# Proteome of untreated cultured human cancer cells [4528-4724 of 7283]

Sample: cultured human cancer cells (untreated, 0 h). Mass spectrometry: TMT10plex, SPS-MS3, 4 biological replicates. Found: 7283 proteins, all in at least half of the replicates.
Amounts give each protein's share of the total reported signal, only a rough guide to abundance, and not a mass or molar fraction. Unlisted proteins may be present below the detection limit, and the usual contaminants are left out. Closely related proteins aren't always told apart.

PNMA8A [Q86V59]  19 ppm
GAR1 [Q9NY12]  19 ppm
BAHD1 [Q8TBE0]  19 ppm
AKAP13 [Q12802]  19 ppm
PTRH1 [Q86Y79]  19 ppm
ATAD2B [Q9ULI0]  19 ppm
A0A1P0AZG4  19 ppm
ZNRD2 [O60232]  19 ppm
NF2 [P35240]  19 ppm
RNF220 [Q5VTB9]  19 ppm
HERC1 [Q15751]  19 ppm
NQO2 [P16083]  19 ppm
PSMB2 [P49721]  19 ppm
KCTD3 [Q9Y597]  19 ppm
IMPDH1 [P20839]  19 ppm
PLXNA1 [Q9UIW2]  19 ppm
HSF1 [Q00613]  19 ppm
PACS1 [Q6VY07]  19 ppm
PFKFB4 [Q16877]  19 ppm
NCOA6 [Q14686]  19 ppm
POLR1F [Q3B726]  19 ppm
RCCD1 [A6NED2]  19 ppm
INTS11 [Q5TA45]  19 ppm
USP35 [Q9P2H5]  19 ppm
FAM210A [Q96ND0]  19 ppm
HDAC7 [Q8WUI4]  19 ppm
CRACD [Q6ZU35]  19 ppm
PSMC3IP [Q9P2W1]  19 ppm
CCDC127 [Q96BQ5]  19 ppm
SCNM1 [Q9BWG6]  19 ppm
GOLM2 [Q6P4E1]  19 ppm
NDUFA4 [O00483]  19 ppm
HUS1 [O60921]  19 ppm
FTSJ1 [Q9UET6]  19 ppm
GALNT1 [Q10472]  19 ppm
ERCC3 [P19447]  19 ppm
POGLUT2 [Q6UW63]  19 ppm
DCK [P27707]  18 ppm
SNAPIN [O95295]  18 ppm
SMAP2 [Q8WU79]  18 ppm
CYB5R1 [Q9UHQ9]  18 ppm
CLPTM1 [O96005]  18 ppm
PNPLA6 [Q8IY17]  18 ppm
ACOX1 [Q15067]  18 ppm
ZBTB43 [O43298]  18 ppm
USP3 [Q9Y6I4]  18 ppm
SELENOO [Q9BVL4]  18 ppm
MED14 [O60244]  18 ppm
H6PD [O95479]  18 ppm
HPS6 [Q86YV9]  18 ppm
PPIP5K1 [Q6PFW1]  18 ppm
FNTA [P49354]  18 ppm
ATG9A [Q7Z3C6]  18 ppm
H3BQF6 (Methyltransferase domain-containing protein)  18 ppm
TMUB1 [Q9BVT8]  18 ppm
FDX2 [Q6P4F2]  18 ppm
DHX33 [Q9H6R0]  18 ppm
NUP160 [Q12769]  18 ppm
DUSP11 [O75319]  18 ppm
DGCR6L/DGCR6 [Q9BY27]  18 ppm
MYBL2 [P10244]  18 ppm
MCRIP1 [C9JLW8]  18 ppm
COQ7 [Q99807]  18 ppm
BLOC1S2 [Q6QNY1]  18 ppm
SV2A [Q7L0J3]  18 ppm
FOXRED1 [Q96CU9]  18 ppm
BRSK2 [Q8IWQ3]  18 ppm
CTSL [P07711]  18 ppm
OSBPL9 [Q96SU4]  18 ppm
SMAP1 [Q8IYB5]  18 ppm
IRF2 [P14316]  18 ppm
MAPRE3 [Q9UPY8]  18 ppm
SNX17 [Q15036]  18 ppm
FCHO1 [O14526]  18 ppm
PCID2 [Q5JVF3]  18 ppm
PRXL2A [Q9BRX8]  18 ppm
MPC2 [O95563]  18 ppm
RNF168 [Q8IYW5]  18 ppm
OXR1 [Q8N573]  18 ppm
GRB10 [Q13322]  18 ppm
ARHGAP12 [Q8IWW6]  18 ppm
XIAP [P98170]  18 ppm
PARP4 [Q9UKK3]  18 ppm
SHOC2 [Q9UQ13]  18 ppm
TYW1/TYW1B [Q9NV66]  18 ppm
SLC4A7 [E9PFN4]  18 ppm
MEA1 [Q16626]  18 ppm
ISOC1 [Q96CN7]  18 ppm
RAB22A [Q9UL26]  18 ppm
TBC1D17 [Q9HA65]  18 ppm
MFN1 [Q8IWA4]  18 ppm
CAPN7 [Q9Y6W3]  18 ppm
NSMCE2 [Q96MF7]  18 ppm
IFT74 [Q96LB3]  18 ppm
TWSG1 [Q9GZX9]  18 ppm
GTF2A2 [P52657]  18 ppm
EXOC6B [Q9Y2D4]  18 ppm
STX7 [O15400]  18 ppm
NDUFB6 [O95139]  18 ppm
ANAPC16 [Q96DE5]  18 ppm
NOVA2 [Q9UNW9]  18 ppm
MED20 [Q9H944]  18 ppm
PMM1 [Q92871]  18 ppm
ASPM [Q8IZT6]  18 ppm
TMEM126A [Q9H061]  18 ppm
INF2 [Q27J81]  18 ppm
IFI30 [P13284]  18 ppm
DLGAP4 [Q9Y2H0]  18 ppm
MAPK12 [P53778]  18 ppm
SNX21 [Q969T3]  18 ppm
STX8 [Q9UNK0]  18 ppm
C19orf25 [Q9UFG5]  18 ppm
UBXN4 [Q92575]  18 ppm
NFIB [Q5VW30]  18 ppm
SKA3 [Q8IX90]  18 ppm
HAUS7 [Q99871]  18 ppm
ECE1 [P42892]  18 ppm
HOOK2 [Q96ED9]  18 ppm
DLX5 [P56178]  18 ppm
RAB34 [Q9BZG1]  17 ppm
CIAO3 [Q9H6Q4]  17 ppm
ATG101 [Q9BSB4]  17 ppm
KLHL8 [Q9P2G9]  17 ppm
NDUFS4 [O43181]  17 ppm
DCAKD [Q8WVC6]  17 ppm
SNAPC2 [Q13487]  17 ppm
IFT172 [Q9UG01]  17 ppm
NCOA2 [Q15596]  17 ppm
PPP2CB [P62714]  17 ppm
TDRP [Q86YL5]  17 ppm
BABAM1 [Q9NWV8]  17 ppm
GINS1 [Q14691]  17 ppm
ARHGAP21 [Q5T5U3]  17 ppm
VPS53 [Q5VIR6]  17 ppm
NSD1 [Q96L73]  17 ppm
RBM23 [Q86U06]  17 ppm
LIMD2 [Q9BT23]  17 ppm
REEP6 [Q96HR9]  17 ppm
ADD3 [Q9UEY8]  17 ppm
CDCA7 [Q9BWT1]  17 ppm
GREB1L [Q9C091]  17 ppm
TRUB2 [O95900]  17 ppm
N4BP2L2 [Q92802]  17 ppm
SLC35B2 [Q8TB61]  17 ppm
TRIM4 [Q9C037]  17 ppm
USP54 [Q70EL1]  17 ppm
MEMO1 [Q9Y316]  17 ppm
POU2F1 [P14859]  17 ppm
ABT1 [Q9ULW3]  17 ppm
PLEKHM2 [Q8IWE5]  17 ppm
RASA2 [Q15283]  17 ppm
ING5 [Q8WYH8]  17 ppm
RALGAPB [Q86X10]  17 ppm
ROBO1 [Q9Y6N7]  17 ppm
BCL2L13 [Q9BXK5]  17 ppm
GTSE1 [Q9NYZ3]  17 ppm
MMS19 [Q96T76]  17 ppm
SNAPC3 [Q92966]  17 ppm
SAR1B [Q9Y6B6]  17 ppm
ZBTB10 [Q96DT7]  17 ppm
PPP6R1 [Q9UPN7]  17 ppm
CSPG4 [Q6UVK1]  17 ppm
PTDSS1 [P48651]  17 ppm
RBM41 [Q96IZ5]  17 ppm
VPS50 [Q96JG6]  17 ppm
TXN2 [Q99757]  17 ppm
GFUS [Q13630]  17 ppm
COMMD5 [Q9GZQ3]  17 ppm
RPF1 [Q9H9Y2]  17 ppm
INTS10 [Q9NVR2]  17 ppm
NEO1 [Q92859]  17 ppm
MTRFR [Q9H3J6]  17 ppm
RECQL5 [O94762]  17 ppm
ZFC3H1 [O60293]  17 ppm
TBC1D9B [Q66K14]  17 ppm
SESN2 [P58004]  17 ppm
CALCOCO2 [Q13137]  17 ppm
PDLIM2 [Q96JY6]  17 ppm
C2orf69 [Q8N8R5]  17 ppm
MBLAC2 [Q68D91]  17 ppm
HOMER3 [Q9NSC5]  17 ppm
TRAF6 [Q9Y4K3]  17 ppm
GGA3 [Q9NZ52]  17 ppm
EXOSC4 [Q9NPD3]  17 ppm
CHCHD1 [Q96BP2]  17 ppm
DTNA [Q9Y4J8]  17 ppm
GGPS1 [O95749]  17 ppm
RALGPS2 [Q86X27]  17 ppm
WDR6 [Q9NNW5]  17 ppm
EYA4 [O95677]  17 ppm
DOK1 [Q99704]  17 ppm
SPAG1 [Q07617]  17 ppm
CLCC1 [Q96S66]  17 ppm
STX10 [O60499]  17 ppm
POLR2G [P62487]  17 ppm
CDH10 [Q9Y6N8]  17 ppm
NCOA3 [Q9Y6Q9]  17 ppm